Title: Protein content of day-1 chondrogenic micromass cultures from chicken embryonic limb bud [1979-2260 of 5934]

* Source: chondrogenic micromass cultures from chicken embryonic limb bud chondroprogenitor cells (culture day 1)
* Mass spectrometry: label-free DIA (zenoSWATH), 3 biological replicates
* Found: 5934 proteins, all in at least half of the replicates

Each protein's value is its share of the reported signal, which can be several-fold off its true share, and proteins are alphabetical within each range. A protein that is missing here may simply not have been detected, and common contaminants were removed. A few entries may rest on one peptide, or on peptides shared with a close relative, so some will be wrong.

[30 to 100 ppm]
gene,description
A0A1D5PFW3,Splicing regulatory glutamic acid and lysine rich protein 1
A0A1D5PTS7,FERM domain-containing protein
A0A3Q2TU31,Uncharacterized protein
A0A3Q2U989,Uncharacterized protein
A0A3Q2UEC2,Uncharacterized protein
A0A3Q2UH30,CAAT box DNA-binding protein subunit B
A0A3Q2UMA0,HEAT repeat-containing protein 1
A0A3Q2UPU0,Uncharacterized protein
ABHD12B,AB hydrolase-1 domain-containing protein
ABI1,Uncharacterized protein
ACBD3,Uncharacterized protein
AHCTF1,Uncharacterized protein
AKAP8L,Uncharacterized protein
APEH,Acyl-peptide hydrolase
APOB,Apolipoprotein B
ARID2,Uncharacterized protein
ARIH1,RBR-type E3 ubiquitin transferase
ARPC5L,Actin-related protein 2/3 complex subunit 5
ASAH1,Ceramidase
ATL2,GB1/RHD3-type G domain-containing protein
ATP1B1,Sodium/potassium-transporting ATPase subunit beta
ATP6V1C1,V-type proton ATPase subunit C
ATP6V1D,V-type proton ATPase subunit D
BMS1,Bms1-type G domain-containing protein
BRD3,Uncharacterized protein
BRD4,Uncharacterized protein
C19orf70,MICOS complex subunit MIC13
C3,Uncharacterized protein
CARMIL1,Uncharacterized protein
CCDC173,TPH domain-containing protein
CCDC47,Coiled-coil domain-containing protein 47
CDC40,WD_REPEATS_REGION domain-containing protein
CDK9,Cyclin-dependent kinase 9
CERS5,Uncharacterized protein
CFDP1,Craniofacial development protein 1
CHM,Uncharacterized protein
CHMP1A,Charged multivesicular body protein 1a
CHORDC1,Cysteine and histidine-rich domain-containing protein 1
CLINT1,ENTH domain-containing protein
CLPX,ClpX-type ZB domain-containing protein
CLUH,Clustered mitochondria protein homolog
CNOT2,NOT2_3_5 domain-containing protein
COQ3,"Ubiquinone biosynthesis O-methyltransferase, mitochondrial"
COQ6,"Ubiquinone biosynthesis monooxygenase COQ6, mitochondrial"
COQ8A,"Atypical kinase COQ8A, mitochondrial"
COX5A,Cytochrome c oxidase polypeptide Va
CPPED1,Calcineurin-like phosphoesterase domain-containing protein 1
CPT2,Carn_acyltransf domain-containing protein
CSTF3,Suf domain-containing protein
CTR9,TPR_REGION domain-containing protein
CTSV,Uncharacterized protein
CUL2,CULLIN_2 domain-containing protein
CUL4A,CULLIN_2 domain-containing protein
CUL4B,CULLIN_2 domain-containing protein
CWC22,Pre-mRNA-splicing factor CWC22 homolog
CWF19L2,Uncharacterized protein
CXXC5,CXXC-type domain-containing protein
DCAF13,DDB1- and CUL4-associated factor 13
DCTN4,Uncharacterized protein
DDI2,Uncharacterized protein
DDX20,RNA helicase
DDX52,RNA helicase
DECR2,Uncharacterized protein
DHRS4,Uncharacterized protein
DNAJA3,Uncharacterized protein
DNAJB4,J domain-containing protein
DOCK7,Uncharacterized protein
DPP7,Uncharacterized protein
DPP8,Uncharacterized protein
E1BYL1,Uncharacterized protein
ECH1,Uncharacterized protein
EFHD2,Uncharacterized protein
EIF2B2,Uncharacterized protein
EMC2,ER membrane protein complex subunit 2
ENDOG,Uncharacterized protein
ENOPH1,Enolase-phosphatase E1
EPB41L3,FERM domain-containing protein
EPN2,ENTH domain-containing protein
EPS15L1,Uncharacterized protein
ERGIC3,Uncharacterized protein
EXOSC7,Uncharacterized protein
FAF1,UBX domain-containing protein
FRG1BP,Protein FRG1
FUNDC2,Uncharacterized protein
GALE,UDP-glucose 4-epimerase
GATAD2B,GATA-type domain-containing protein
GBF1,SEC7 domain-containing protein
GEMIN5,WD_REPEATS_REGION domain-containing protein
GHITM,Uncharacterized protein
GLB1,Beta-galactosidase
GOLPH3,Uncharacterized protein
GPD2,Glycerol-3-phosphate dehydrogenase
GPX1,Glutathione peroxidase
GSTZ1,Maleylacetoacetate isomerase
GTF2B,General transcription factor TFIIB
HDGF,PWWP domain-containing protein
HDGFRP3,PWWP domain-containing protein
HERC4,HECT domain-containing protein
HIP1,Uncharacterized protein
HMG20A,High mobility group protein 20A
HNRNPA1,Helix-destabilizing protein
HNRNPA3,Uncharacterized protein
HSD17B7,Uncharacterized protein
HSPA12A,Uncharacterized protein
HSPBP1,Uncharacterized protein
HTRA2,PDZ domain-containing protein
I6ZIP5,Aminopeptidase
IMP4,Brix domain-containing protein
INTS1,DUF3677 domain-containing protein
IPO4,Uncharacterized protein
KHDRBS3,KH domain-containing protein
LOC107056412,Coiled-coil domain-containing protein 86
LOC107056600,Nucleoporin NUP53
LOC395611,Glutathione transferase
LOC419429,Tyrosine-protein phosphatase non-receptor type
LOC427025,Nipped-B protein
LRPAP1,Uncharacterized protein
LSP1P1,Uncharacterized protein
MAD1L1,Uncharacterized protein
MAP1LC3A,Uncharacterized protein
MAP2K6,Protein kinase domain-containing protein
MAPK9,Mitogen-activated protein kinase
MBNL1,Muscleblind-like 1 isoform 2
MCMBP,Mini-chromosome maintenance complex-binding protein
MCU,Calcium uniporter protein
MECR,PKS_ER domain-containing protein
MED4,Mediator of RNA polymerase II transcription subunit 4
MEPCE,RNA methyltransferase
MGAT2,"Alpha-1,6-mannosyl-glycoprotein 2-beta-N-acetylglucosaminyltransferase"
MIEN1,Uncharacterized protein
MMS19,MMS19 nucleotide excision repair protein
MRE11,Double-strand break repair protein
MRPL9,"39S ribosomal protein L9, mitochondrial"
MRPS18C,Uncharacterized protein
MRPS27,Uncharacterized protein
MRPS31,"28S ribosomal protein S31, mitochondrial"
MRPS33,Uncharacterized protein
MVP,Major vault protein
MYO18A,Uncharacterized protein
MYO1C,Unconventional myosin-Ic
NCK1,Cytoplasmic protein
NDUFA1,Complex I-MWFE
NDUFA5,Complex I subunit B13
NDUFAF2,Uncharacterized protein
NGLY1,N-glycanase 1
NHLRC2,NHL repeat-containing protein 2
NOB1,RNA-binding protein NOB1
NOC3L,Nucleolar complex protein 3 homolog
NOL10,Nucleolar protein 10
NOL11,Nucleolar protein 11
NOL9,CLP1_P domain-containing protein
NOTCH2,Uncharacterized protein
NRDC,Uncharacterized protein
NSUN2,NOL1/NOP2/Sun domain family member 2
NUDCD3,CS domain-containing protein
NUP188,Uncharacterized protein
NUP214,Uncharacterized protein
OCIAD2,OCIA domain-containing protein
OCRL,Phosphoinositide 5-phosphatase
OPA3,Uncharacterized protein
OSBPL5,Oxysterol-binding protein
PARVB,Uncharacterized protein
PCBD1,4a-hydroxytetrahydrobiopterin dehydratase
PCBD2,4a-hydroxytetrahydrobiopterin dehydratase
PDCD5,Uncharacterized protein
PDK3,Protein-serine/threonine kinase
PDLIM4,PDZ and LIM domain protein 4
PDXDC1,Uncharacterized protein
PGM3,Phosphoacetylglucosamine mutase
PIP5K1A,PIPK domain-containing protein
PLXNB2,Sema domain-containing protein
PLXNC1,Sema domain-containing protein
PNPT1,Polyribonucleotide nucleotidyltransferase
POGZ,Uncharacterized protein
POLR1C,DNA-directed RNA polymerases I and III subunit RPAC1
POLR2H,Uncharacterized protein
POLR2L,"DNA-directed RNA polymerases I, II, and III subunit RPABC5"
PPIG,PPIase cyclophilin-type domain-containing protein
PPP4R1,WRNPLPNID domain-containing protein
PREB,Prolactin regulatory element-binding protein
PRRC2C,BAT2_N domain-containing protein
PSIP1,Lens epithelium-derived growth factor
PSMD10,ANK_REP_REGION domain-containing protein
PTGR2,15-oxoprostaglandin 13-reductase
PTPN12,Uncharacterized protein
PYGB,"Alpha-1,4 glucan phosphorylase"
PYM1,Mago-bind domain-containing protein
Q71UZ3,Casein kinase 1 alpha isoform
Q7ZZK3,"Alpha-1,4 glucan phosphorylase"
QRICH1,DUF3504 domain-containing protein
QTRT2,Queuine tRNA-ribosyltransferase accessory subunit 2
RAB3GAP2,Uncharacterized protein
RBBP7,Histone-binding protein RBBP7
RBM15,Uncharacterized protein
RCJMB04_11n4,Small ribosomal subunit protein uS2m
RCJMB04_28i23,Stromal cell derived factor 2 like 1
RCJMB04_30f6,WD_REPEATS_REGION domain-containing protein
RCJMB04_30l19,Ribose-5-phosphate isomerase
RCJMB04_34a5,UBC core domain-containing protein
RCJMB04_3d14,Septin
RCJMB04_9j5,Rab-GAP TBC domain-containing protein
RCL1,Uncharacterized protein
RCN2,Uncharacterized protein
RHEB,Uncharacterized protein
RHOGL,Rho-related GTP-binding protein RhoG
RHOT1,Mitochondrial Rho GTPase
RNF20,E3 ubiquitin protein ligase
RPL37,Ribosomal protein L37
RPS6KA3,Ribosomal protein S6 kinase
RPTOR,WD_REPEATS_REGION domain-containing protein
RRAGA,Ras-related GTP-binding protein
RRP9,WD_REPEATS_REGION domain-containing protein
RSF1,PHD-type domain-containing protein
RTN4IP1,PKS_ER domain-containing protein
SEC24D,Uncharacterized protein
SEC31B,WD_REPEATS_REGION domain-containing protein
SELENBP1,Methanethiol oxidase
SERPINI1,Neuroserpin
SF3B4,Uncharacterized protein
SFMBT1,SAM domain-containing protein
SHC1,SHC-transforming protein 1
SHOX,
SKIV2L,Uncharacterized protein
SLC12A2,Uncharacterized protein
SLC12A4,Uncharacterized protein
SLC27A4,AMP-binding domain-containing protein
SLC35B2,Uncharacterized protein
SLC9A3R1,Na(+)/H(+) exchange regulatory cofactor NHE-RF
SMARCD2,SWIB domain-containing protein
SMPD4,Uncharacterized protein
SNAP23,Synaptosomal-associated protein
SNX1,Sorting nexin-1
SOD2,Superoxide dismutase
SPATS2,Uncharacterized protein
SPTLC1,Aminotran_1_2 domain-containing protein
SRC,Tyrosine-protein kinase
SRM,PABS domain-containing protein
SRP14,Signal recognition particle 14 kDa protein
SRPK1,Protein kinase domain-containing protein
SSBP2,Single-stranded DNA-binding protein 3
STAG1,SCD domain-containing protein
SWAP70,Switch-associated protein 70
TBL3,WD_REPEATS_REGION domain-containing protein
TDP1,Uncharacterized protein
TDRD3,Tudor domain-containing protein 3
THBS1,Uncharacterized protein
TIMM8A,Mitochondrial import inner membrane translocase subunit
TLN2,Uncharacterized protein
TMEM35A,Transmembrane protein 35A
TMEM70,"Transmembrane protein 70, mitochondrial"
TMPO,Uncharacterized protein
TOR1AIP1,Uncharacterized protein
TRAPPC5,Trafficking protein particle complex subunit 5
TRMT10C,Mitochondrial ribonuclease P protein 1
TTC27,Tetratricopeptide repeat protein 27
TTC37,SKI3 subunit of superkiller complex
TTLL8,Uncharacterized protein
TXLNA,Uncharacterized protein
UBA6,UBA_e1_C domain-containing protein
UBE2J2,UBC core domain-containing protein
UQCC1,Uncharacterized protein
USP15,Ubiquitin carboxyl-terminal hydrolase
USP34,Ubiquitinyl hydrolase 1
UTP18,WD_REPEATS_REGION domain-containing protein
UTRN,Uncharacterized protein
VAMP3,V-SNARE coiled-coil homology domain-containing protein
VCAN,Versican core protein
VDAC1,Voltage-dependent anion-selective channel protein 1
VILL,Villin-1
VMP1,Uncharacterized protein
VPS36,Vacuolar protein-sorting-associated protein 36
VPS4B,Vesicle-fusing ATPase
WARS,"Tryptophan--tRNA ligase, cytoplasmic"
WDR70,WD_REPEATS_REGION domain-containing protein
WNT16,Protein Wnt
XPOT,Exportin-T
XRCC5,X-ray repair cross-complementing protein 5
XRCC6,ATP-dependent DNA helicase 2 subunit 1
YTHDC1,YTH domain-containing protein
ZC3H11B,Uncharacterized protein
ZC3H13,C3H1-type domain-containing protein
ZPR1,Uncharacterized protein